== Membrane lipids of human RCC4 clear cell renal carcinoma cells carrying a control shRNA (negative-ion lipidomics) (rows 1–359 of 718) ==

RCC4 is a human clear cell renal cell carcinoma line. Like this tumour type in general, it stores abundant glycogen and lipid droplets. These cells stably express a non-targeting control shRNA and serve as the reference for knockdown of STBD1, a glycogen-binding protein and selective glycophagy receptor. Lipids were extracted from washed cell pellets and measured by targeted reversed-phase LC-MS in negative ion mode.

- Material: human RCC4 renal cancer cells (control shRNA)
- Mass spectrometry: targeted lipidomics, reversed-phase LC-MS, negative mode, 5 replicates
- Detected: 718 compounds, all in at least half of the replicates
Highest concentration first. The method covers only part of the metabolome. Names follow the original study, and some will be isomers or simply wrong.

- PC 16:0_18:1
- PC 18:1_18:1
- PE 18:1_18:1
- PE 18:0_18:1
- HexCer 38:2;O2
- PI 18:0_20:4
- PC 18:0_18:1
- PI 18:0_18:1
- Cer 18:1;O2/16:0
- Cer 34:1;O;O
- PS 18:0_18:1
- HexCer 34:1;O2
- PC 18:1_14:0
- PI 18:1_18:1
- HexCer 18:1;O2/16:0
- SM 34:1;O2
- PC 15:0_18:2
- HexCer 18:1;O2/24:0
- PC 16:1_18:1
- PI 16:0_18:1
- PC O-14:1_20:4
- Cer 18:1;O2/24:0
- PC O-16:0_18:1
- PC 18:1_18:2
- Cer 42:2;O2
- PC 16:0_20:4
- SM 36:1;O3
- PC 16:0_16:1
- PC 16:0_16:0
- Cer 18:1;O2/24:1
- PC O-18:0_20:1
- PE O-16:1_18:1
- PI 18:0_20:3
- PE O-34:2
- PE O-16:1_20:4
- SM 34:0;O2
- PC 14:0_16:0
- PS 38:3
- HexCer 18:2;O2/24:0
- PE O-18:1_20:4
- Cer 18:0;O2/16:0
- PE 16:0_18:1
- PE 18:0_20:4
- CL 78:7
- PC O-18:0_18:1
- PE O-18:1_18:1
- PC O-14:1_20:5
- PC O-16:0_16:0
- HexCer 36:4;O2
- PI 18:1_20:4
- PE O-16:1_22:6
- PC 18:1_20:1
- PA 18:0_16:0
- HexCer 42:0;O2
- PC 16:0_18:0
- PE O-18:1_22:6
- PI 18:1_20:2
- PC O-34:5
- PE O-18:1_20:5
- Hex2Cer 31:1;O2
- PI 18:0_22:5
- PS 18:1_18:1
- PC 16:0_18:3
- PE 18:1_18:2
- PS 18:0_18:0
- PE O-16:1_20:5
- PC 17:0_18:1
- HexCer 18:1;O2/22:0
- PC 17:1_18:1
- Cer 18:1;O2/22:0
- SM 42:2;O2
- PI 18:0_22:6
- PC 17:1_16:0
- PS 16:0_18:1
- PG 16:0_18:1
- PC 16:1_14:0
- PC 15:0_18:3
- HexCer 15:0;O2/19:0
- PE 18:0_22:6
- SM 42:1;O2
- PC O-18:0_16:0
- CL 19:1_22:6_22:4_22:3
- PG 18:1_18:1
- PC 34:0
- SM 34:2;O2
- Cer 37:2;O2;O
- PC O-18:1_18:1
- PE O-18:2_18:1
- Cer 18:1;O2/18:0
- PS O-38:4
- PC O-16:0_16:1
- Cer 19:1;O/17:0;O
- PS 18:0_20:4
- PI 18:0_20:5
- PS 16:0_20:3
- Cer 18:2;O2/16:0
- PI 18:0_20:1
- PC 18:1_20:4
- PC O-38:8
- PE 18:0_20:5
- PE O-16:0_18:1
- CL 78:9
- PE O-18:0_18:1
- HexCer 42:1;O2
- PC O-16:0_14:0
- PC 16:1_18:2
- PS 18:0_22:6
- Cer 17:0;O/25:0;O
- PI 16:0_16:0
- PE 16:1_18:1
- PC O-16:1_18:1
- PC 19:1_18:1
- PS 40:6
- Cer 18:0;O2/24:1
- PG 18:1_22:6
- PI 18:0_20:2
- PE O-18:1_22:5
- PI 18:0_16:0
- PI 18:0_22:4
- PS 18:1_22:0
- PE 20:1_18:1
- PS 20:0_18:1
- LPI 18:0
- PC 40:1
- PC 18:0_20:4
- PE O-18:2_22:6
- Hex2Cer 18:1;O2/24:1
- PI 16:1_18:1
- PC 18:1_20:3
- GM2 42:1;O2
- PS 18:1_24:0
- PI 18:1_20:3
- CerG3GNAc1 40:6;O
- Cer 18:1;O2/14:0
- PE O-18:1_20:3
- HexCer 40:0;O2
- PC 18:1_20:0
- PG 18:0_18:1
- PE O-16:1_20:3
- PC O-16:0_20:4
- HexCer 18:1;O2/18:0
- PE O-16:1_22:4
- PC O-16:1_16:0
- PS 18:0_20:3
- Cer 18:2;O2/24:1
- CL 82:9
- PS 18:0_22:5
- PE 18:0_22:5
- CerP 41:2;O3
- PC O-14:1_18:2
- PC O-18:1_16:1
- PC 16:0_20:5
- PE 18:1_24:0
- PI 16:0_20:4
- GM3 42:1;O2
- PC 16:1_22:0
- PS 18:1_22:1
- PS 20:1_18:1
- PE 18:1_22:6
- SM 36:1;O2
- PE 16:0_18:2
- LPC 16:0
- PI 17:0_18:1
- GM2 d34:1
- PC O-18:1_20:4
- PS O-36:3
- PC 18:1_20:2
- PI 16:0_20:3
- LPC 18:0
- PC 14:0_14:0
- SM 40:1;O2
- PC 18:1_22:5
- PC O-14:1_16:1
- PE 18:0_20:1
- GM2 42:2;O2
- Hex2Cer 35:2;O2
- PC O-18:0_20:4
- PC 18:0_22:5
- SM 32:1;O2
- PE 17:0_18:1
- PS O-38:3
- PI 18:0_22:2
- PC 16:0_17:0
- PE O-16:1_22:5
- GM3 34:1;O2
- Cer 40:0;O;O
- CL 20:5_20:0_20:1_15:0
- Cer 40:0;O2
- LPC 18:1
- PE 18:1_22:1
- PE O-16:1_18:2
- PE O-18:2_22:5
- PC 15:0_20:4
- PC 15:0_20:3
- PE 16:0_16:1
- PC 18:1_22:6
- PC 17:0_20:3
- CL 73:1
- PE 16:0_22:6
- PC 15:0_16:0
- PC O-18:2_18:1
- PE 18:1_22:0
- PC 18:0_22:6
- PI 19:1_18:1
- Cer 17:1;O2/16:0
- PC 16:0_22:6
- Cer 15:0;O2/21:0
- Cer 18:1;O2/20:0
- GM3 d42:2
- Cer 36:0;O2
- SM 42:3;O2
- Hex3Cer 18:1;O2/24:1
- CerP 41:3;O3
- PE 16:0_20:4
- PS 40:7
- PC 17:1_20:4
- PC O-18:0_20:3
- PI 18:1_22:5
- CL 18:1_16:1_18:1_18:1
- PC 18:1_22:1
- PE O-16:1_16:1
- PS 42:8
- PI 19:1_18:0
- PC 16:1_16:1
- HexCer 18:1;O2/23:0
- PI 18:0_18:0
- PI 40:3
- PC 20:1_22:5
- HexCer 18:1;O2/20:0
- PS 20:2_20:2
- SM 33:1;O2
- PE 17:1_18:1
- HexCer 44:1;O2
- HexCer 36:0;O2
- PI 18:1_22:6
- PE O-18:1_20:1
- PC 18:0_18:0
- PE 18:0_16:0
- PS 18:1_24:1
- PI 16:0_16:1
- PE 18:0_20:3
- Hex2Cer 40:1;O2
- PG 22:6_22:6
- PC 20:2_18:2
- CL 78:11
- PC O-16:0_20:5
- HexCer 16:1;O2/22:5
- CL 77:4
- PE 19:1_18:1
- PI 18:0_22:3
- LPE O-16:1
- PS O-40:6
- LPE 18:1
- HexCer 18:2;O2/24:1
- CL 18:2_18:1_18:1_18:1
- PI 18:0_22:1
- HexCer 18:1;O2/26:1
- SM 36:0;O2
- PC O-18:0_22:6
- PI 17:1_18:1
- Cer 18:1;O2/26:1
- PS 38:5
- PC 20:1_22:4
- PE O-18:1_16:0
- Cer 35:1;O;O
- PC 18:1_24:1
- Cer 35:1;O2
- PS 36:4
- PG 16:0_22:6
- PE O-18:0_16:0
- PE 18:1_24:1
- HexCer 42:1;O3
- Cer 18:2;O2/18:0
- LPE O-18:1
- PE 38:1
- PA 22:0_22:6
- PI 19:0_20:4
- Cer 18:1;O2/26:0
- LPS 18:0
- PS 20:3_22:6
- PC 16:0_20:2
- PC 18:1_24:0
- Hex2Cer 42:1;O2
- PE 18:1_22:5
- CL 18:1_18:1_18:1_18:1
- PI 18:0_18:2
- Cer 18:2;O2/22:0
- PS 20:2_20:3
- PS 42:7
- PC 20:2_20:3
- HexCer 32:1;O2
- PE O-18:2_20:1
- PE 18:1_20:3
- PG 16:1_18:1
- PG 18:1_18:2
- PC 19:1_18:0
- PG 18:1_22:5
- CL 18:2_18:1_18:1_18:2
- PC 18:1_18:3
- PS 40:3
- PC 16:0_24:1
- PI 18:1_20:5
- CL 18:1_16:0_16:0_18:1
- LPI 18:1
- GM2 d40:1
- PS 18:0_18:2
- CL 18:2_18:1_16:1_18:1
- LPE 18:0
- PC 26:0_18:1
- Cer 34:0;O;O
- PC 20:1_20:3
- PS 18:0_16:0
- PE 16:0_16:0
- PE O-18:0_20:1
- Cer 20:0;O2/12:0
- SM 40:0;O2
- PE O-16:1_16:0
- Cer 18:1;O2/23:1
- SM 32:0;O2
- PC O-40:7
- HexCer 38:0;O2
- PE 16:0_20:5
- CL 74:9
- PS 20:3_20:3
- PG 18:0_22:6
- Cer 42:1;O3
- PI 19:1_20:4
- PC 18:1_22:2
- CerP 39:2;O3
- SM 36:2;O2
- PG 18:0_16:0
- PI 17:0_20:3
- CerP 41:1;O2;O
- PS 40:8
- GD1a 39:5;O
- PE 22:1_20:4
- CL 79:2
- HexCer 34:1;O2;O
- PC 19:1_18:2
- PG 18:1_20:2
- PC 26:1_18:1
- PS 42:3
- PE O-18:1_22:4
- PC O-18:0_22:5
- GM3 d40:1
- PE 18:0_22:4
- PS 36:2
- PC O-16:1_16:1
- PC O-16:1_20:4
- CL 66:8
- PC 17:1_14:0
- PC 33:5
- PC 18:0_20:3
- HexCer 18:1;O2/22:1
- CL 18:1_16:0_18:1_18:1
- Cer 16:1;O3/18:0
- PC 15:0_16:1
- HexCer 35:1;O2
- Cer 38:0;O2

The list is led by phosphatidylcholines with oleate and palmitate chains, PC 16:0_18:1 and PC 18:1_18:1, followed by oleate-rich phosphatidylethanolamines and the arachidonate-containing PI 18:0_20:4. Hexosylceramides and ceramides are unusually prominent, with HexCer 38:2;O2 and Cer 18:1;O2/16:0 among the top ten. Neutral storage lipids such as triacylglycerols are not covered by this negative-ion panel, so lipid droplet contents are not represented.